== Protein piccolo (Pclo), Rattus norvegicus [Q9JKS6] ==

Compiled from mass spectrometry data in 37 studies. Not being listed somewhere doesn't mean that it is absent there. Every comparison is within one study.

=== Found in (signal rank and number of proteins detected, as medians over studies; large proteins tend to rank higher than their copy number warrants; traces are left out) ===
* lateral septum [no. 47 of 3800 (1 study)]
* neurointermediate lobe of pituitary [no. 240 of 7400 (2 studies, 140 to 330)]
* hippocampus [no. 280 of 4400 (9 studies, middle half 240 to 1300)]
* visual cortex [no. 200 of 1900 (1 study)]
* medial prefrontal cortex [no. 300 of 4500 (1 study)]
* medial amygdala [no. 350 of 4500 (1 study)]
* neocortex [no. 410 of 3300 (1 study)]
* frontal cortex [no. 560 of 5800 (2 studies, 99 to 1000)]
* cerebellum molecular layer [no. 770 of 5100 (1 study)]
* brain [no. 790 of 3300 (7 studies, 650 to 1500)]
* nucleus accumbens [no. 1100 of 5900 (2 studies, 390 to 1800)]
* cerebral cortex [no. 1000 of 3900 (1 study)]
* cerebellar white matter [no. 1300 of 4900 (1 study)]
* cortical neurons [no. 1600 of 4700 (1 study)]
* spinal cord [no. 2100 of 6200 (3 studies, 1400 to 2300)]
* INS-1 cells [no. 2100 of 5000 (1 study)]
* INS-1E cells [no. 4700 of 10000 (1 study)]

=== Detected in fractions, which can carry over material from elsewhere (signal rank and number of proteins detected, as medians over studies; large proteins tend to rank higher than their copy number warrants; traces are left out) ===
* forebrain, postsynaptic density lattice [no. 8 of 360 (1 study)]
* frontal cortex, synaptosomes [no. 62 of 6700 (1 study)]
* hippocampus, synaptoneurosomes [no. 69 of 3800 (1 study)]
* prefrontal cortex, synaptosomes [no. 93 of 1800 (1 study)]
* striatum, membranes [no. 520 of 2400 (1 study)]
* INS-1E cells, nucleus [no. 2300 of 9300 (1 study)]

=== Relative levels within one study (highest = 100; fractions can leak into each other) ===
* fractions of INS-1E cells: nucleus 100, whole 28, membranes 26, cytoplasm 21

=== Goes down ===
* MCAO with 7 days reperfusion vs sham — right cerebral cortex of adult rats — 2x (n=4)

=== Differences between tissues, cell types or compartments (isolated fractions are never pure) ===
* synaptic vesicle fraction vs synaptosome fraction — Rattus norvegicus brain — 4.6x lower (n=3)
* cytoplasm vs total lysate — Rattus norvegicus INS-1E cells — 1.9x lower (n=3)
* nucleus vs total lysate — Rattus norvegicus INS-1E cells — 3.4x higher (n=3)
* liver vs brain — Rattus norvegicus — quantified only in brain (n=8, technical repeats)